== Proteome of uninfected Pseudomonas aeruginosa cells (rows 1–361 of 3257) ==

Exponentially growing Pseudomonas aeruginosa cells were harvested without phage exposure. They are the reference for cells infected with the nucleus-forming jumbo phage phiKZ. Whole-cell lysates were analysed by isobaric-tag proteomics.

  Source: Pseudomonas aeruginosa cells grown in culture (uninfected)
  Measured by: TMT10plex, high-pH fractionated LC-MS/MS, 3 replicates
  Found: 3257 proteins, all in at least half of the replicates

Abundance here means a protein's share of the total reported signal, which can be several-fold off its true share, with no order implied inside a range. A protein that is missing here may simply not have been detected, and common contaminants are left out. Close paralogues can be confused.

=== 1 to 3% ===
  atpA, ATP synthase subunit alpha
  fusA, Elongation factor G 1
  groEL, Chaperonin GroEL
  oprF, Outer membrane porin F
  rplA, Large ribosomal subunit protein uL1
  rplL, Large ribosomal subunit protein bL12
  rpoB, DNA-directed RNA polymerase subunit beta
  rpoC, DNA-directed RNA polymerase subunit beta'
  rpsA, Small ribosomal subunit protein bS1
  tufA, Elongation factor Tu

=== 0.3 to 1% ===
  aceE, Pyruvate dehydrogenase E1 component
  acnB, Aconitate hydratase B
  atpD, ATP synthase subunit beta
  dnaK, Chaperone protein DnaK
  fusB, Elongation factor G 2
  groES, Co-chaperonin GroES
  htpG, Chaperone protein HtpG
  hupB, DNA-binding protein HU-beta
  idh, Isocitrate dehydrogenase
  infB, Translation initiation factor IF-2
  lpdG, Dihydrolipoyl dehydrogenase
  ndk, Nucleoside diphosphate kinase
  oprI, Major outer membrane lipoprotein
  PA0456, Probable cold-shock protein
  PA3001, Glyceraldehyde-3-phosphate dehydrogenase
  PA3529, Alkyl hydroperoxide reductase C
  PA4429, Probable cytochrome c1
  pnp, Polyribonucleotide nucleotidyltransferase
  rplB, Large ribosomal subunit protein uL2
  rplC, Large ribosomal subunit protein uL3
  rplD, Large ribosomal subunit protein uL4
  rplE, Large ribosomal subunit protein uL5
  rplF, Large ribosomal subunit protein uL6
  rplI, Large ribosomal subunit protein bL9
  rplJ, Large ribosomal subunit protein uL10
  rplK, Large ribosomal subunit protein uL11
  rplM, Large ribosomal subunit protein uL13
  rplN, Large ribosomal subunit protein uL14
  rplO, Large ribosomal subunit protein uL15
  rplP, Large ribosomal subunit protein uL16
  rplQ, Large ribosomal subunit protein bL17
  rplR, Large ribosomal subunit protein uL18
  rplT, Large ribosomal subunit protein bL20
  rplU, Large ribosomal subunit protein bL21
  rplV, Large ribosomal subunit protein uL22
  rplW, Large ribosomal subunit protein uL23
  rplX, Large ribosomal subunit protein uL24
  rpmE, Large ribosomal subunit protein bL31
  rpoA, DNA-directed RNA polymerase subunit alpha
  rpsB, Small ribosomal subunit protein uS2
  rpsC, Small ribosomal subunit protein uS3
  rpsD, Small ribosomal subunit protein uS4
  rpsE, Small ribosomal subunit protein uS5
  rpsF, Small ribosomal subunit protein bS6
  rpsG, Small ribosomal subunit protein uS7
  rpsH, Small ribosomal subunit protein uS8
  rpsI, Small ribosomal subunit protein uS9
  rpsJ, Small ribosomal subunit protein uS10
  rpsK, Small ribosomal subunit protein uS11
  rpsL, Small ribosomal subunit protein uS12
  rpsM, Small ribosomal subunit protein uS13
  rpsO, Small ribosomal subunit protein uS15
  rpsR, Small ribosomal subunit protein bS18
  rpsS, Small ribosomal subunit protein uS19
  rpsU, Small ribosomal subunit protein bS21
  sdhA, Succinate dehydrogenase flavoprotein subunit
  sucC, Succinate--CoA ligase [ADP-forming] subunit beta
  sucD, Succinate--CoA ligase [ADP-forming] subunit alpha
  tig, Trigger factor
  tsf, Elongation factor Ts

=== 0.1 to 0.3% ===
  accC, Biotin carboxylase
  accD, Acetyl-coenzyme A carboxylase carboxyl transferase subunit beta
  aceF, Dihydrolipoyllysine-residue acetyltransferase component of pyruvate dehydrogenase complex
  ahcY, Adenosylhomocysteinase
  ahpC, Alkyl hydroperoxide reductase C
  alaS, Alanine--tRNA ligase
  arcA, Arginine deiminase
  arcB, Ornithine carbamoyltransferase, catabolic
  aspA, Aspartate ammonia-lyase
  aspS, Aspartate--tRNA(Asp/Asn) ligase
  atpF, ATP synthase subunit b
  atpH, ATP synthase subunit delta
  carB, Carbamoyl phosphate synthase large chain
  ccoP1, Cbb3-type cytochrome c oxidase subunit
  clpB, Chaperone protein ClpB
  clpX, ATP-dependent Clp protease ATP-binding subunit ClpX
  cspA, Major cold shock protein CspA
  cycB, Cytochrome c5
  davT, 5-aminovalerate aminotransferase DavT
  deaD, ATP-dependent RNA helicase DeaD
  eno, Enolase
  etfA, Electron transfer flavoprotein subunit alpha
  etfB, Electron transfer flavoprotein subunit beta
  ettA, Energy-dependent translational throttle protein EttA
  fabG, 3-oxoacyl-[acyl-carrier-protein] reductase FabG
  fabV, Enoyl-[acyl-carrier-protein] reductase [NADH]
  fba, Fructose-bisphosphate aldolase
  fliC, B-type flagellin
  frr, Ribosome-recycling factor
  ftsZ, Cell division protein FtsZ
  gdhB, NAD-specific glutamate dehydrogenase
  glnA, Glutamine synthetase
  gltA, Citrate synthase
  glyA2, Serine hydroxymethyltransferase 2
  glyA3, Serine hydroxymethyltransferase 3
  glyS, Glycine--tRNA ligase beta subunit
  guaA, GMP synthase [glutamine-hydrolyzing]
  guaB, Inosine-5'-monophosphate dehydrogenase
  gyrA, DNA gyrase subunit A
  gyrB, DNA gyrase subunit B
  hflK, Protein HflK
  icd, Isocitrate dehydrogenase
  icmP, Insulin-cleaving metalloproteinase outer membrane protein
  ilvC, Ketol-acid reductoisomerase (NADP(+))
  iscS, Cysteine desulfurase IscS
  leuS, Leucine--tRNA ligase
  lon, Lon protease
  lptD, LPS-assembly protein LptD
  lysC, Aspartokinase
  lysS, Lysine--tRNA ligase
  metG, Methionine--tRNA ligase
  minD, Septum site-determining protein MinD
  mvaT, MvaT
  nrdA, Ribonucleoside-diphosphate reductase
  nusA, Transcription termination/antitermination protein NusA
  oprD, Porin D
  oprE, Anaerobically-induced outer membrane porin OprE
  PA0070, Gly-zipper_Omp domain-containing protein
  PA2735, Site-specific DNA-methyltransferase (adenine-specific)
  PA2760, Probable outer membrane protein
  PA3309, Usp domain-containing protein
  PA3647, Skp-like protein
  PA3729, Flotillin family protein
  PA3940, Probable DNA binding protein
  PA5046, Malic enzyme
  PA5201, S1 motif domain-containing protein
  pal, Peptidoglycan-associated lipoprotein
  pckA, Phosphoenolpyruvate carboxykinase (ATP)
  pctB, Methyl-accepting chemotaxis protein PctB
  pepA, Cytosol aminopeptidase
  pilA, Type IV major pilin protein PilA
  ppa, Inorganic pyrophosphatase
  ppiD, Peptidyl-prolyl cis-trans isomerase D
  ppsA, Phosphoenolpyruvate synthase
  purA, Adenylosuccinate synthetase
  purH, Bifunctional purine biosynthesis protein PurH
  purL, Phosphoribosylformylglycinamidine synthase
  putA, Bifunctional protein PutA
  pykA, Pyruvate kinase
  rhlE, ATP-dependent RNA helicase RhlE
  rho, Transcription termination factor Rho
  rluB, Ribosomal large subunit pseudouridine synthase B
  rne, Ribonuclease E
  rplS, Large ribosomal subunit protein bL19
  rplY, Large ribosomal subunit protein bL25
  rpmA, Large ribosomal subunit protein bL27
  rpmB, Large ribosomal subunit protein bL28
  rpmC, Large ribosomal subunit protein uL29
  rpmG, Large ribosomal subunit protein bL33
  rpoD, RNA polymerase sigma factor RpoD
  rpsN, Small ribosomal subunit protein uS14
  rpsP, Small ribosomal subunit protein bS16
  rpsQ, Small ribosomal subunit protein uS17
  rpsT, Small ribosomal subunit protein bS20
  sdhB, Succinate dehydrogenase (B subunit)
  secD, Protein translocase subunit SecD
  sodB, Superoxide dismutase [Fe]
  sucA, Oxoglutarate dehydrogenase (succinyl-transferring)
  sucB, Dihydrolipoyllysine-residue succinyltransferase component of 2-oxoglutarate dehydrogenase complex
  thrS, Threonine--tRNA ligase
  tktA, Transketolase
  topA, DNA topoisomerase 1
  typA, 50S ribosomal subunit assembly factor BipA
  valS, Valine--tRNA ligase
  wbpA, UDP-N-acetyl-D-glucosamine 6-dehydrogenase

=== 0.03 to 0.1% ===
  accA, Acetyl-coenzyme A carboxylase carboxyl transferase subunit alpha
  accB, Biotin carboxyl carrier protein of acetyl-CoA carboxylase
  acnA, Aconitate hydratase A
  adk, Adenylate kinase
  algP, Transcriptional regulatory protein AlgP
  aotJ, L-arginine-binding protein
  argG, Argininosuccinate synthase
  argH, Argininosuccinate lyase
  argS, Arginine--tRNA ligase
  aruC, Succinylornithine transaminase/acetylornithine aminotransferase
  aspC, Aspartate aminotransferase
  atpC, ATP synthase epsilon chain
  atpG, ATP synthase gamma chain
  azu, Azurin
  bamB, Outer membrane protein assembly factor BamB
  bamD, Outer membrane protein assembly factor BamD
  braC, Leucine-, isoleucine-, valine-, threonine-, and alanine-binding protein
  carA, Carbamoyl phosphate synthase small chain
  cc4, Cytochrome c4
  ccoO1, Cytochrome c oxidase, cbb3-type, CcoO subunit
  chiC, Chitinase
  chpA, Histidine kinase
  clpA, ATP-binding protease component ClpA
  clpP1, ATP-dependent Clp protease proteolytic subunit 1
  clpV1, AAA+ ATPase ClpV1
  cysP, Thiosulfate-binding protein
  dacC, Serine-type D-Ala-D-Ala carboxypeptidase
  dapA, 4-hydroxy-tetrahydrodipicolinate synthase
  dapB, 4-hydroxy-tetrahydrodipicolinate reductase
  dapD, 2,3,4,5-tetrahydropyridine-2,6-dicarboxylate N-succinyltransferase
  davD, Glutarate-semialdehyde dehydrogenase
  dksA, RNA polymerase-binding transcription factor DksA
  dnaA, Chromosomal replication initiator protein DnaA
  dnaE, DNA polymerase III subunit alpha
  dnaJ, Chaperone protein DnaJ
  dnaN, Beta sliding clamp
  efp, Elongation factor P
  fabA, 3-hydroxydecanoyl-[acyl-carrier-protein] dehydratase
  fabB, Beta-ketoacyl-ACP synthase I
  fabY, Beta-ketoacyl-[acyl-carrier-protein] synthase FabY
  fadB, Fatty acid oxidation complex subunit alpha
  fadD1, Long-chain-fatty-acid--CoA ligase
  fbp, Fructose-1,6-bisphosphatase class 1
  ffh, Signal recognition particle protein
  fimV, Motility hub protein FimV
  fleQ, Transcriptional regulator FleQ
  fpr, Ferredoxin--NADP reductase
  ftsA, Cell division protein FtsA
  ftsH, ATP-dependent zinc metalloprotease FtsH
  gatA, Glutamyl-tRNA(Gln) amidotransferase subunit A
  gatB, Aspartyl/glutamyl-tRNA(Asn/Gln) amidotransferase subunit B
  gcd, Glucose dehydrogenase
  glcB, Malate synthase G
  glmM, Phosphoglucosamine mutase
  glmS, Glutamine--fructose-6-phosphate aminotransferase [isomerizing]
  glnS, Glutamine--tRNA ligase
  glpD, Glycerol-3-phosphate dehydrogenase
  gltX, Glutamate--tRNA ligase
  glyA1, Serine hydroxymethyltransferase 1
  greA, Transcription elongation factor GreA
  grpE, Protein GrpE
  hcp1, Protein hcp1
  hflC, Protein HflC
  hldE, Bifunctional protein HldE
  hscA, Chaperone protein HscA homolog
  hslU, ATP-dependent protease ATPase subunit HslU
  ileS, Isoleucine--tRNA ligase
  ilvD, Dihydroxy-acid dehydratase
  ilvE, Branched-chain-amino-acid aminotransferase
  ilvI, Acetolactate synthase
  infC, Translation initiation factor IF-3
  katA, Catalase A
  kdsA, 2-dehydro-3-deoxyphosphooctonate aldolase
  lepA, Elongation factor 4
  lldD, L-lactate dehydrogenase
  lptE, LPS-assembly lipoprotein LptE
  lptF, Lipotoxon F, LptF
  lptH, Lipopolysaccharide export system protein LptH
  lpxC, UDP-3-O-acyl-N-acetylglucosamine deacetylase
  metK, S-adenosylmethionine synthase
  mexA, Multidrug resistance protein MexA
  mexB, Multidrug resistance protein MexB
  mqo1, Probable malate:quinone oxidoreductase 1
  mqo2, Probable malate:quinone oxidoreductase 2
  mreB, Cell shape-determining protein MreB
  mucD, Periplasmic serine endoprotease DegP-like
  murA, UDP-N-acetylglucosamine 1-carboxyvinyltransferase
  nrdB, Ribonucleoside-diphosphate reductase subunit beta
  nuoC, NADH-quinone oxidoreductase subunit C/D
  nuoF, NADH-quinone oxidoreductase subunit F
  nuoG, NADH-quinone oxidoreductase subunit G
  nusG, Transcription termination/antitermination protein NusG
  obg, GTPase Obg
  opgG, Glucans biosynthesis protein G
  opr86, Outer membrane protein assembly factor BamA
  oprG, Outer membrane protein OprG
  oprM, Outer membrane protein OprM
  PA0317, FAD-binding PCMH-type domain-containing protein
  PA0423, UPF0312 protein PA0423
  PA0459, Probable ClpA/B protease ATP binding subunit
  PA0506, Probable acyl-CoA dehydrogenase
  PA0588, AAA_PrkA domain-containing protein
  PA0962, Probable dna-binding stress protein
  PA1342, L-glutamate/L-aspartate-binding protein
  PA1533, Nucleoid-associated protein PA1533
  PA1791, PHB domain-containing protein
  PA2634, Isocitrate lyase
  PA2953, Electron transfer flavoprotein-ubiquinone oxidoreductase
  PA3262, Peptidyl-prolyl cis-trans isomerase
  PA3286, Beta-ketodecanoyl-[acyl-carrier-protein] synthase
  PA3716, WG repeat-containing protein
  PA3801, Ancillary SecYEG translocon subunit
  PA4061, Probable thioredoxin
  PA4333, Fumarate hydratase class I
  PA4372, Peptidase_M75 domain-containing protein
  PA4426, Phospholipid-binding protein
  PA4430, Cytochrome b
  PA4489, Alpha-2-macroglobulin homolog
  PA4636, PlsC domain-containing protein
  PA4639, Lipoprotein
  PA4686, Chromosome partitioning protein ParA
  PA4701, APH domain-containing protein
  PA4772, Probable ferredoxin
  PA4874, Phosphate starvation-inducible protein PsiF
  PA4974, Probable outer membrane protein
  PA5005, Probable carbamoyl transferase
  PA5146, AsmA domain-containing protein
  PA5178, Peptidoglycan-binding protein LysM
  PA5312, Probable aldehyde dehydrogenase
  PA5335, YicC family protein
  PA5435, Probable transcarboxylase subunit
  PA5436, Biotin carboxylase
  PA5441, Outer membrane assembly lipoprotein YfiO
  parC, DNA topoisomerase 4 subunit A
  pctA, Methyl-accepting chemotaxis protein PctA
  pctC, Methyl-accepting chemotaxis protein PctC
  pepN, Aminopeptidase N
  pgk, Phosphoglycerate kinase
  phaF, Polyhydroxyalkanoate synthesis protein PhaF
  pheS, Phenylalanine--tRNA ligase alpha subunit
  pheT, Phenylalanine--tRNA ligase beta subunit
  phhC, Aromatic-amino-acid aminotransferase
  pilJ, Protein PilJ
  pilQ, Fimbrial assembly protein PilQ
  polA, DNA polymerase I
  ppiB, Peptidyl-prolyl cis-trans isomerase
  prc, Periplasmic tail-specific protease
  prfC, Peptide chain release factor 3
  prlC, Oligopeptidase A
  proS, Proline--tRNA ligase
  purB, Adenylosuccinate lyase
  purC, Phosphoribosylaminoimidazole-succinocarboxamide synthase
  purF, Amidophosphoribosyltransferase
  purM, Phosphoribosylformylglycinamidine cyclo-ligase
  pyrG, CTP synthase
  rapA, RNA polymerase-associated protein RapA
  rdgC, Recombination-associated protein RdgC
  recA, Protein RecA
  ribH, 6,7-dimethyl-8-ribityllumazine synthase
  rnr, Ribonuclease R
  rpmF, Large ribosomal subunit protein bL32
  rpmH, Large ribosomal subunit protein bL34
  rpmI, Large ribosomal subunit protein bL35
  rpmJ, Large ribosomal subunit protein bL36A
  rpoZ, DNA-directed RNA polymerase subunit omega
  secA, Protein translocase subunit SecA
  secB, Protein-export protein SecB
  secY, Protein translocase subunit SecY
  serA, D-3-phosphoglycerate dehydrogenase
  speC, Ornithine decarboxylase
  ssb, Single-stranded DNA-binding protein
  sthA, Soluble pyridine nucleotide transhydrogenase
  suhB, Nus factor SuhB
  surA, Chaperone SurA
  thiG, Thiazole synthase
  thrC, Threonine synthase
  tolB, Tol-Pal system protein TolB
  trpS, Tryptophan--tRNA ligase
  trxA, Thioredoxin
  tssB1, Type VI secretion system sheath protein TssB1
  tyrS2, Tyrosine--tRNA ligase 2
  wbpE, UDP-2-acetamido-2-deoxy-3-oxo-D-glucuronate aminotransferase
  wbpI, UDP-2,3-diacetamido-2,3-dideoxy-D-glucuronate 2-epimerase
  yajC, Sec translocon accessory complex subunit YajC
  ychF, Ribosome-binding ATPase YchF
  yidC, Membrane protein insertase YidC

The most abundant proteins are what a fast-growing bacterium needs: translation elongation factors, ribosomal proteins, RNA polymerase subunits and the GroEL/GroES and DnaK chaperones. The major outer membrane porin OprF and the lipoprotein OprI also rank near the top, as is usual for this Gram-negative species.